## Proteins in the nucleoplasm extract of human HEK293 cells (rows 1–281 of 3380)

Nuclei from HEK293 cells were isolated by hypotonic swelling and mild detergent lysis, then extracted with high salt to release the soluble nucleoplasm, leaving chromatin behind. The extract was digested with trypsin for times ranging from minutes to overnight. Stopping digestion early leaves longer peptides, which helps map methylation and phosphorylation in the arginine-rich domains of RNA-binding proteins that complete digestion would cut into fragments too short to identify. Measurements from all digestion times are combined here.

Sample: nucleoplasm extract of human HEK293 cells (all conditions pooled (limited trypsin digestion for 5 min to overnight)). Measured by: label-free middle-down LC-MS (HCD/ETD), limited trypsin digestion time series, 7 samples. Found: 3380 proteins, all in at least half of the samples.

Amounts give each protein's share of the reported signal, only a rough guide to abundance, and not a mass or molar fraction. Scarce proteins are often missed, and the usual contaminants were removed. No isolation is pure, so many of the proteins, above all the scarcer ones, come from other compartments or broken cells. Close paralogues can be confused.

| gene | share (%) | known location |
| --- | --- | --- |
| HNRNPA2B1 | 2.7 | nucleus and nucleoplasm |
| HNRNPA1/HNRNPA1L2 | 2.6 | nucleus and cytoplasm |
| NPM1 | 2.6 | nucleus and nucleolus |
| VIM | 2.2 | cytoplasm and cytoskeleton |
| HSPD1 | 2.1 | mitochondrion |
| HNRNPC | 1.8 | nucleus |
| ACTB | 1.7 | cytoplasm and cytoskeleton |
| HNRNPU | 1.6 | nucleus and chromosome |
| H2BC12 | 1.3 | nucleus and chromosome |
| HNRNPK | 1.2 | cytoplasm and nucleus |
| H1-4 | 1.2 | nucleus and chromosome |
| NCL | 1 | nucleus and nucleolus |
| HMGN2 | 0.94 | nucleus and cytoplasm |
| HNRNPA3 | 0.88 | nucleus |
| HNRNPM | 0.88 | nucleus and nucleolus |
| PARP1 | 0.87 | chromosome and nucleus |
| HNRNPD | 0.75 | nucleus and cytoplasm |
| EEF1A1/EEF1A1P5 | 0.72 | cytoplasm and nucleus |
| HNRNPAB | 0.69 | nucleus and cytoplasm |
| NONO | 0.68 | nucleus and nucleolus |
| SFPQ | 0.66 | nucleus and cytoplasm |
| HSPA9 | 0.65 | mitochondrion and nucleus |
| ATP5F1B | 0.62 | mitochondrion |
| H3C15/H3C1/H3-4/… | 0.61 | nucleus and chromosome |
| LMNB1 | 0.6 | nucleus |
| PPIA | 0.59 | cytoplasm and secreted |
| H2AC12/H2AC11/H2AC14 | 0.59 | nucleus and chromosome |
| SLC25A5 | 0.55 | mitochondrion and membrane |
| HNRNPL | 0.54 | nucleus and nucleoplasm |
| HNRNPH1 | 0.53 | nucleus and nucleoplasm |
| ATP5F1A | 0.5 | mitochondrion and cell membrane |
| HSPE1 | 0.49 | mitochondrion |
| RBMX | 0.48 | nucleus |
| KHSRP | 0.46 | nucleus and cytoplasm |
| KHDRBS1 | 0.42 | nucleus and cytoplasm |
| SRSF3 | 0.41 | nucleus and cytoplasm |
| GAPDH | 0.38 | cytoplasm and cytosol |
| PKM | 0.38 | cytoplasm and nucleus |
| MATR3 | 0.38 | nucleus |
| HNRNPDL | 0.37 | nucleus and cytoplasm |
| DHX9 | 0.37 | nucleus and nucleoplasm |
| HSPA1A | 0.37 |  |
| TUFM | 0.36 | mitochondrion |
| DDX39B | 0.35 | nucleus and cytoplasm |
| RAN | 0.35 | nucleus and cytoplasm |
| HSPA8 | 0.34 | cytoplasm and melanosome |
| HMGB1 | 0.33 | nucleus and chromosome |
| HSP90AB1 | 0.31 | cytoplasm and melanosome |
| ALYREF | 0.31 | nucleus and cytoplasm |
| CFL1 | 0.3 | nucleus and cytoplasm |
| TUBA1B | 0.3 | cytoplasm and cytoskeleton |
| ATP5IF1 | 0.29 | mitochondrion |
| SRSF1 | 0.29 | cytoplasm and nucleus |
| TUBB4B | 0.29 | cytoplasm and cytoskeleton |
| DDX5 | 0.29 | nucleus and nucleolus |
| RPL4 | 0.28 | cytoplasm |
| PHB1 | 0.28 | mitochondrion and nucleus |
| H4C1 | 0.28 | nucleus and chromosome |
| DDX17 | 0.27 | nucleus and nucleolus |
| TMPO | 0.26 | nucleus and cytoplasm |
| HNRNPR | 0.26 | nucleus and microsome |
| HNRNPA0 | 0.26 | nucleus |
| RPL13 | 0.25 | cytoplasm |
| RPL8 | 0.25 | cytoplasm |
| SHMT2 | 0.25 | mitochondrion and cytoplasm |
| RPS4X | 0.24 | cytoplasm and nucleus |
| NUMA1 | 0.24 | nucleus and nucleoplasm |
| ILF3 | 0.22 | nucleus and nucleolus |
| EEF2 | 0.21 | cytoplasm and nucleus |
| VCP | 0.21 | cytoplasm and cytosol |
| RPS6 | 0.21 | cytoplasm and nucleus |
| BCLAF1 | 0.21 | cytoplasm and nucleus |
| RPL7A | 0.21 | cytoplasm |
| LDHB | 0.2 | cytoplasm and mitochondrion |
| HMGB2 | 0.19 | nucleus and chromosome |
| TRA2B | 0.19 | nucleus |
| PDIA3 | 0.19 | endoplasmic reticulum and melanosome |
| LMNB2 | 0.19 | nucleus |
| HSPA5 | 0.19 | endoplasmic reticulum and melanosome |
| HSD17B10 | 0.19 | mitochondrion |
| PGK1 | 0.19 | cytoplasm and cytosol |
| FBL | 0.19 | nucleus and nucleolus |
| SAFB | 0.19 | nucleus |
| MDH2 | 0.18 | mitochondrion |
| DDX21 | 0.18 | nucleus and nucleolus |
| H1-2 | 0.18 | nucleus and chromosome |
| RPL28 | 0.18 | cytoplasm |
| HSP90AA1 | 0.18 | nucleus and cytoplasm |
| RPL3 | 0.18 | nucleus and nucleolus |
| RPL6 | 0.18 | cytoplasm and cytosol |
| ACAT1 | 0.18 | mitochondrion |
| TPR | 0.17 | nucleus and nuclear pore complex |
| PHB2 | 0.17 | mitochondrion and cytoplasm |
| CKB | 0.17 | cytoplasm and cytosol |
| ALDH18A1 | 0.17 | mitochondrion |
| PRKDC | 0.17 | nucleus and nucleolus |
| RPS19 | 0.17 | cytoplasm and nucleus |
| SARNP | 0.16 | nucleus |
| HADHA | 0.16 | mitochondrion |
| SRSF4 | 0.16 | nucleus |
| THRAP3 | 0.16 | nucleus and nucleoplasm |
| SND1 | 0.16 | cytoplasm and nucleus |
| HNRNPH3 | 0.16 | nucleus |
| PRDX1 | 0.16 | cytoplasm and melanosome |
| RPL12 | 0.15 | cytoplasm |
| RPL19 | 0.15 | cytoplasm |
| RPS8 | 0.15 | cytoplasm and membrane |
| PFN1 | 0.15 | cytoplasm and cytoskeleton |
| RBM14 | 0.15 | nucleus and nucleolus |
| PRPF19 | 0.15 | nucleus and nucleoplasm |
| RPL5 | 0.15 | cytoplasm and nucleus |
| SUMO3 | 0.14 | cytoplasm and nucleus |
| LRPPRC | 0.14 | mitochondrion and nucleus |
| TPM3 | 0.14 | cytoplasm and cytoskeleton |
| H1-10 | 0.14 | nucleus and chromosome |
| XRCC6 | 0.14 | nucleus and chromosome |
| RPS12 | 0.14 | cytoplasm and nucleus |
| ALDOA | 0.14 | cytoplasm and myofibril |
| RPN1 | 0.14 | endoplasmic reticulum and melanosome |
| ETFA | 0.14 | mitochondrion |
| FUBP1 | 0.14 | nucleus |
| SERBP1 | 0.14 | cytoplasm and nucleus |
| IGF2BP1 | 0.14 | nucleus and cytoplasm |
| HSP90B1 | 0.14 | endoplasmic reticulum and sarcoplasmic reticulum lumen |
| NOLC1 | 0.14 | nucleus and nucleolus |
| PCNA | 0.13 | nucleus |
| RPS3A | 0.13 | cytoplasm and nucleus |
| UBA1 | 0.13 | cytoplasm and mitochondrion |
| ENO1 | 0.13 | cytoplasm and cell membrane |
| TRIM28 | 0.13 | nucleus |
| RPL21 | 0.13 | cytoplasm and cytosol |
| ATP5PO | 0.13 | mitochondrion |
| PCBP2 | 0.13 | nucleus and cytoplasm |
| ECHS1 | 0.13 | mitochondrion |
| ERH | 0.13 | nucleus |
| RANBP2 | 0.13 | nucleus and nuclear pore complex |
| RPL26 | 0.13 | cytoplasm |
| HMGN1 | 0.13 | nucleus and cytoplasm |
| RSL1D1 | 0.13 | nucleus and nucleolus |
| RPS11 | 0.13 | cytoplasm and nucleus |
| LUC7L2 | 0.13 | nucleus and nucleoplasm |
| DEK | 0.13 | nucleus |
| RPS14 | 0.13 | cytoplasm and nucleus |
| RPS7 | 0.12 | cytoplasm and cytoskeleton |
| MKI67 | 0.12 | chromosome and nucleus |
| EIF4A3 | 0.12 | nucleus and cytoplasm |
| HADHB | 0.12 | mitochondrion and endoplasmic reticulum |
| RPL23A | 0.12 | cytoplasm and nucleus |
| ACO2 | 0.12 | mitochondrion |
| SRRM2 | 0.12 | nucleus |
| SMC1A | 0.12 | nucleus and chromosome |
| RPS18 | 0.12 | cytoplasm |
| CLTC | 0.12 | cytoplasmic vesicle membrane and membrane |
| RPS5 | 0.12 | cytoplasm and nucleus |
| SUPT16H | 0.12 | nucleus and chromosome |
| PHGDH | 0.12 |  |
| RPL11 | 0.12 | nucleus and nucleolus |
| H2BC9/H2BC18 | 0.12 | nucleus and chromosome |
| NME2 | 0.12 | cytoplasm and cell projection |
| IMMT | 0.11 | mitochondrion |
| TOP1 | 0.11 | nucleus and nucleolus |
| ACIN1 | 0.11 |  |
| U2AF2 | 0.11 | nucleus |
| AMOT | 0.11 | cell junction and tight junction |
| RPS13 | 0.11 | cytoplasm and nucleus |
| CANX | 0.11 | endoplasmic reticulum and mitochondrion |
| MYH10 | 0.11 | cell projection and lamellipodium |
| TUBB | 0.11 | cytoplasm and cytoskeleton |
| SF3B2 | 0.11 | nucleus |
| PRDX3 | 0.11 | mitochondrion and cytoplasm |
| PSIP1 | 0.11 | nucleus |
| LRRC59 | 0.11 | microsome membrane and endoplasmic reticulum |
| HNRNPF | 0.11 | nucleus and nucleoplasm |
| LMNA | 0.11 | nucleus and nucleoplasm |
| RPL31 | 0.11 | cytoplasm |
| TCOF1 | 0.11 | nucleus and nucleolus |
| VDAC1 | 0.11 | mitochondrion and cell membrane |
| NOP56 | 0.11 | nucleus and nucleolus |
| GLUD1/GLUD2 | 0.1 | mitochondrion and endoplasmic reticulum |
| ADAR | 0.1 | cytoplasm and nucleus |
| HNRNPUL2 | 0.1 | nucleus |
| RPL35 | 0.1 | cytoplasm |
| XRCC5 | 0.1 | nucleus and nucleolus |
| PDHA1 | 0.1 | mitochondrion |
| SNU13 | 0.1 | nucleus and nucleolus |
| SNRNP200 | 0.1 | nucleus |
| DDX3X | 0.1 | cell membrane and nucleus |
| PTBP1 | 0.1 | nucleus |
| RPL27A | 0.1 | cytoplasm |
| RPL7 | 0.1 | cytoplasm |
| RPL17 | 0.1 | cytoplasm |
| CSE1L | 0.1 | cytoplasm and nucleus |
| RPL15 | 0.1 | cytoplasm |
| TTN | 0.1 | cytoplasm and nucleus |
| RPS28 | 0.1 | cytoplasm and cytosol |
| RPL14 | 0.099 | cytoplasm |
| RPL24 | 0.098 | cytoplasm |
| OAT | 0.097 | mitochondrion |
| RALY | 0.097 | nucleus |
| SSB | 0.096 | nucleus |
| ETFB | 0.096 | mitochondrion |
| RPS20 | 0.096 | cytoplasm |
| RPS17 | 0.095 | cytoplasm and nucleus |
| RPL34 | 0.095 | cytoplasm and cytosol |
| PCBP1 | 0.093 | nucleus and cytoplasm |
| TARDBP | 0.093 | nucleus and cytoplasm |
| TPX2 | 0.092 | nucleus and cytoplasm |
| RPS25 | 0.092 | cytoplasm |
| RPS2 | 0.092 | cytoplasm and nucleus |
| C1QBP | 0.092 | mitochondrion and nucleus |
| CKAP4 | 0.091 | endoplasmic reticulum and cell membrane |
| RPL29 | 0.091 | cytoplasm |
| RPL32 | 0.091 | cytoplasm |
| SRSF6 | 0.091 | nucleus |
| KPNB1 | 0.091 | cytoplasm and nucleus |
| B4DLN1 | 0.09 |  |
| ATP1A1 | 0.09 | cell membrane and basolateral cell membrane |
| RPSA | 0.089 | cell membrane and cytoplasm |
| RPL13A | 0.089 | cytoplasm |
| SAP30BP | 0.088 | nucleus |
| RBBP4 | 0.088 | nucleus and chromosome |
| YWHAE | 0.088 | nucleus and cytoplasm |
| RUVBL1 | 0.088 | nucleus and nucleoplasm |
| PYCR2 | 0.088 | cytoplasm and mitochondrion |
| SDHA | 0.087 | mitochondrion |
| EIF5A/EIF5A2/EIF5AL1 | 0.087 | cytoplasm and nucleus |
| PTMA | 0.086 | nucleus |
| SET | 0.086 | cytoplasm and cytosol |
| ATAD3A | 0.085 | mitochondrion |
| RPL10/RPL10L | 0.085 | cytoplasm |
| NOP2 | 0.085 | nucleus and nucleolus |
| UQCRC1 | 0.084 | mitochondrion |
| RCC2 | 0.083 | nucleus and nucleolus |
| RPS3 | 0.083 | cytoplasm and nucleus |
| SRSF9 | 0.082 | nucleus |
| ACADM | 0.081 | mitochondrion |
| CALM1 | 0.081 |  |
| PA2G4 | 0.081 | cytoplasm and nucleus |
| RPLP0/RPLP0P6 | 0.08 | nucleus and cytoplasm |
| RPL10A | 0.08 | cytoplasm |
| SMC3 | 0.08 | nucleus and chromosome |
| TOP2A | 0.08 | cytoplasm and nucleus |
| VDAC2 | 0.079 | mitochondrion and membrane |
| RPS16 | 0.079 | cytoplasm and nucleus |
| LONP1 | 0.078 | mitochondrion |
| MDC1 | 0.078 | nucleus and chromosome |
| PDHB | 0.078 | mitochondrion |
| STOML2 | 0.078 | cell membrane and mitochondrion |
| RPS21 | 0.078 | cytoplasm and cytosol |
| RPL27 | 0.077 | cytoplasm and cytosol |
| RCC1 | 0.077 | nucleus and chromosome |
| RPS23 | 0.077 | cytoplasm and cytosol |
| FUBP3 | 0.076 | nucleus |
| PNN | 0.076 | nucleus and cell junction |
| MTHFD1 | 0.076 | cytoplasm |
| SF3A3 | 0.076 | nucleus |
| RBM39 | 0.076 | nucleus |
| TRAP1 | 0.075 | mitochondrion |
| MYH9 | 0.075 | cytoplasm and cytoskeleton |
| MSN | 0.075 | cell membrane and cytoplasm |
| CCT2 | 0.075 | cytoplasm |
| FH | 0.075 | mitochondrion and cytoplasm |
| SRSF2 | 0.074 | nucleus and nucleoplasm |
| CCT6A | 0.074 | cytoplasm |
| PDIA6 | 0.074 | endoplasmic reticulum and cell membrane |
| SPTBN1 | 0.074 | cytoplasm and cytoskeleton |
| SRRT | 0.073 | nucleus and nucleoplasm |
| SPTAN1 | 0.073 | cytoplasm and cytoskeleton |
| SF3B1 | 0.073 | nucleus |
| U2AF1 | 0.073 | nucleus |
| ANP32A | 0.072 | nucleus and cytoplasm |
| PPIB | 0.072 | virion and endoplasmic reticulum |
| RPL18 | 0.069 | cytoplasm and cytosol |
| PDIA4 | 0.069 | endoplasmic reticulum and melanosome |
| SFXN1 | 0.069 | mitochondrion |
| KTN1 | 0.069 | endoplasmic reticulum |
| PRPF3 | 0.069 | nucleus |
| RPL36 | 0.068 | cytoplasm and cytosol |
| CALR | 0.068 | endoplasmic reticulum and cytoplasm |
| STIP1 | 0.068 | cytoplasm and nucleus |
| PRPF8 | 0.068 | nucleus |

Heterogeneous nuclear ribonucleoproteins (A2/B1, A1, C, U, K and others), nucleophosmin, nucleolin, histones and splicing factors such as NONO and SFPQ lead the list, as expected for a nuclear RNA-processing extract. Mitochondrial proteins, including HSPD1, HSPA9, HSPE1, ATP synthase subunits and the ADP/ATP translocase, also rank high, along with vimentin. This points to carryover from a crude fractionation rather than a pure nucleoplasm.